Title: Danio rerio prmt3 (Protein arginine N-methyltransferase 3)

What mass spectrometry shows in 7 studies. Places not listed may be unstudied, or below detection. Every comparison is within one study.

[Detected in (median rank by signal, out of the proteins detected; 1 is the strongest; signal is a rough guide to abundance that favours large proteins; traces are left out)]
gut  no. 280 of 480 (1 study)
endothelial cells  no. 1200 of 2000 (1 study)
embryo  no. 2100 of 3800 (1 study)
PAC2 cells  no. 3400 of 6400 (1 study)
larval trunk  no. 3300 of 5700 (1 study)
larva  no. 3400 of 6000 (1 study)
liver  no. 3500 of 5200 (1 study)

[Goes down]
zebrafish PAC2 embryonic cell line cultured cells; day 28 (late stationary phase) vs day 4 (early exponential phase): 1.6× (n=3)